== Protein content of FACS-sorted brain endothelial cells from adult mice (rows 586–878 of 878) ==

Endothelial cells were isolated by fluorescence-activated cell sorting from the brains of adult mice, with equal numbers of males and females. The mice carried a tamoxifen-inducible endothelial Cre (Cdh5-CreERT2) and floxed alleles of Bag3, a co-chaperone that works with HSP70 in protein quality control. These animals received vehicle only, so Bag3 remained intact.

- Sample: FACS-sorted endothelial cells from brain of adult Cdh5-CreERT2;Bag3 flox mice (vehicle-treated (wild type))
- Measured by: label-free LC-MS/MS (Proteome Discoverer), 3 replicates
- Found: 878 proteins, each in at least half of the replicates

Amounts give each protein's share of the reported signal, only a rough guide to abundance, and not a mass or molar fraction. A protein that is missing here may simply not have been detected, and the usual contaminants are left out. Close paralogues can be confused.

Dhx15: 68 ppm; Myh14: 68 ppm; Tmx3: 68 ppm; Adgrf5: 67 ppm; Ndufs5: 67 ppm; Rps7: 66 ppm; Sod2: 66 ppm; Ywhag: 65 ppm; Ndufs3: 65 ppm; Top2b: 64 ppm; Lonp1: 64 ppm; Pgam1: 64 ppm; Ktn1: 64 ppm; Cald1: 64 ppm; Eif3b: 64 ppm; Apob: 64 ppm; Pds5b: 63 ppm; Maob: 63 ppm; Vapb: 63 ppm; Gatm: 63 ppm; Sh3glb1: 63 ppm; Cd47: 62 ppm; Echs1: 62 ppm; Rps10: 62 ppm; Psmd2: 62 ppm; Suclg1: 61 ppm; Hprt1: 61 ppm; Naxe: 61 ppm; Puf60: 61 ppm; Vwf: 61 ppm.
Ndufa10: 61 ppm; Ddx21: 61 ppm; Ilf2: 60 ppm; Afdn: 60 ppm; Rack1: 60 ppm; Gdi1: 60 ppm; Ndufv1: 59 ppm; Cct5: 59 ppm; Clic4: 59 ppm; Eng: 59 ppm; Cers2: 58 ppm; Ruvbl2: 58 ppm; Sun2: 58 ppm; Esd: 58 ppm; Lcp1: 58 ppm; Psma2: 57 ppm; Snx3: 56 ppm; Slc25a24: 56 ppm; Spta1: 56 ppm; Prkar1a: 56 ppm; Anxa1: 55 ppm; Dnaja1: 55 ppm; S100a13: 55 ppm; Cisd1: 55 ppm; Ddx1: 55 ppm; Lama2: 54 ppm; Pfn1: 54 ppm; Mycbp: 54 ppm; Dock9: 54 ppm; Smarcd2: 53 ppm.
Cenpv: 53 ppm; Cbr1: 53 ppm; Tm9sf3: 53 ppm; Eif3a: 53 ppm; Glg1: 53 ppm; Psmd14: 52 ppm; Ndufv2: 52 ppm; Ldhb: 52 ppm; Gm2663: 52 ppm; Igtp: 52 ppm; Npepps: 51 ppm; Bclaf1: 51 ppm; Ddx23: 51 ppm; Fbl: 51 ppm; Sf3a1: 51 ppm; Coro1c: 51 ppm; Sorbs3: 51 ppm; Septin4: 50 ppm; Dync1i2: 50 ppm; Rbm39: 50 ppm; Cmpk1: 50 ppm; Clic1: 50 ppm; Ezr: 49 ppm; Psmd5: 49 ppm; Fmnl3: 49 ppm; Gstp1: 49 ppm; Tomm70: 48 ppm; Ubtf: 48 ppm; Sarnp: 48 ppm; F11r: 48 ppm.
Impdh2: 48 ppm; Acot2: 48 ppm; Rbm8a: 48 ppm; Ndufs2: 48 ppm; Api5: 47 ppm; Stat1: 47 ppm; Chd4: 47 ppm; Kank3: 47 ppm; Akr1a1: 47 ppm; Gbp2: 46 ppm; Impdh1: 46 ppm; Myo6: 46 ppm; Epb41l2: 46 ppm; Scn7a: 46 ppm; Glod4: 46 ppm; Eif3f: 45 ppm; Gm20521: 45 ppm; Ca3: 45 ppm; Acly: 44 ppm; Csnk2b: 44 ppm; Acsl1: 43 ppm; Nefl: 43 ppm; Pml: 43 ppm; St13: 42 ppm; Cndp2: 42 ppm; Csnk2a1: 42 ppm; Atp5pb: 42 ppm; Prpf6: 42 ppm; G3bp1: 41 ppm; Gna11: 41 ppm.
Dnajb11: 41 ppm; Ndufa9: 41 ppm; Kpnb1: 41 ppm; Stip1: 41 ppm; Dpm1: 40 ppm; Thrap3: 40 ppm; Rps3a: 40 ppm; Nefm: 40 ppm; Idh3g: 40 ppm; Idh3b: 40 ppm; Slco2a1: 39 ppm; Atp1b3: 39 ppm; Prpf31: 39 ppm; Ckm: 39 ppm; Cpt1a: 39 ppm; Pitpna: 38 ppm; Pa2g4: 38 ppm; Txnl1: 38 ppm; Ostf1: 37 ppm; S100a4: 37 ppm; Snrpa1: 37 ppm; Manf: 37 ppm; Hsd17b10: 37 ppm; Smarca2: 36 ppm; Clint1: 36 ppm, seen in 2 of 3; Tra2b: 36 ppm; Pcyt1b: 36 ppm; Uqcrb: 36 ppm; Ddah2: 36 ppm; Gsn: 36 ppm.
Gnao1: 36 ppm; Mydgf: 35 ppm; Bmpr2: 35 ppm; Rnps1: 35 ppm; Ero1a: 35 ppm; Cox5b-ps: 35 ppm; Acad9: 35 ppm; S100a10: 34 ppm; Ahcyl2: 34 ppm; Lman2: 34 ppm; Lgals3: 34 ppm; Enpp4: 34 ppm; Mapre1: 34 ppm; Dpysl3: 34 ppm; Rps6ka1: 34 ppm; Sdha: 34 ppm; Stx7: 33 ppm; Fubp3: 33 ppm; Gpi: 33 ppm; Ccar2: 33 ppm; Tsn: 33 ppm; Erap1: 32 ppm; Nucb2: 32 ppm; Psma1: 32 ppm; Gsdma: 32 ppm; Eif2s3x: 32 ppm; Psmd1: 32 ppm; Oxct1: 31 ppm; Acin1: 31 ppm; Ddb1: 31 ppm.
Wasf2: 31 ppm; Rprd1b: 30 ppm; Pgm2: 30 ppm; Stat3: 29 ppm; Swap70: 29 ppm; Itga3: 29 ppm; Vwa5a: 29 ppm; Isyna1: 29 ppm; Arhgef7: 28 ppm; Mcam: 28 ppm; Tns2: 28 ppm; Slfn5: 28 ppm; Hmox2: 27 ppm; Pspc1: 27 ppm; Rcn1: 26 ppm; Nras: 26 ppm; Eno3: 26 ppm; NP_032736: 26 ppm; Dcps: 25 ppm; Fkbp9: 25 ppm; Dnaja2: 25 ppm; Mbd2: 24 ppm; Rab5a: 24 ppm; Pak2: 24 ppm; Ube2n: 23 ppm; Dync1li2: 23 ppm; Ssrp1: 22 ppm, seen in 2 of 3; Naca: 22 ppm, seen in 2 of 3; Afap1l1: 22 ppm; Ptk2: 22 ppm.
Nop56: 22 ppm; Pgd: 22 ppm; Cand1: 21 ppm; Sec11a: 21 ppm; Capn1: 21 ppm; Snu13: 21 ppm; Baz1b: 21 ppm; Adgre5: 21 ppm; Snd1: 21 ppm; Snap23: 21 ppm; Myof: 20 ppm; Syne2: 20 ppm; Serpinb9: 20 ppm, seen in 2 of 3; Rars1: 20 ppm; Nebl: 20 ppm; Psmc3: 19 ppm; Ybx3: 19 ppm; Spr: 19 ppm; Gbp7: 19 ppm; Ftl1: 18 ppm; Anp32e: 18 ppm; Ass1: 18 ppm; Rhog: 18 ppm; Ap2a1: 18 ppm; Blmh: 18 ppm; Lamp1: 17 ppm; Lta4h: 17 ppm; Pdlim1: 17 ppm, seen in 2 of 3; Smarce1: 16 ppm; Copa: 16 ppm.
Eml1: 15 ppm; Rcc1: 15 ppm, seen in 2 of 3; Nsfl1c: 15 ppm; Shank3: 14 ppm; Nup62: 13 ppm, seen in 2 of 3; Ncald: 13 ppm; Psmc5: 13 ppm; Arrb1: 13 ppm, seen in 2 of 3; Ak2: 13 ppm; Ndufa5: 13 ppm; Acsf2: 13 ppm; Myh1: 13 ppm; Psmb4: 12 ppm; Pald1: 12 ppm; Sf1: 12 ppm; Psmc4: 12 ppm; Eps15: 12 ppm; Smarca5: 12 ppm, seen in 2 of 3; Nup210: 11 ppm; Idh1: 11 ppm; Psmb9: 11 ppm, seen in 2 of 3; Psip1: 11 ppm; Coro1a: 10 ppm, seen in 2 of 3; Cox5a: 10 ppm, seen in 2 of 3; Tap1: 10 ppm; Tap2: 10 ppm; Mtdh: 10 ppm; Myo18a: 9.5 ppm; Dpp4: 9.5 ppm, seen in 2 of 3; Aldh1a1: 9.3 ppm.
Pdia5: 9.3 ppm, seen in 2 of 3; Psme2: 9.2 ppm; Actn2: 9.2 ppm; Tppp3: 9.2 ppm; Hspg2: 8.6 ppm, seen in 2 of 3; Sts: 8.3 ppm, seen in 2 of 3; Oat: 8.2 ppm; Txndc5: 8.2 ppm; Ndufb3: 7.8 ppm; Fli1: 7.7 ppm; Ifi47: 7.7 ppm; Park7: 7.6 ppm, seen in 2 of 3; Mtrex: 7.2 ppm; Mogs: 7 ppm; Ece1: 7 ppm, seen in 2 of 3; Me1: 6.9 ppm, seen in 2 of 3; Twf2: 5.2 ppm, seen in 2 of 3; Pds5a: 5.1 ppm, seen in 2 of 3; Flot2: 4.8 ppm; Mndal: 3.7 ppm, seen in 2 of 3; Eppk1: 3.5 ppm, seen in 2 of 3; Irgm1: 3 ppm, seen in 2 of 3; Sin3a: 2.3 ppm, seen in 2 of 3.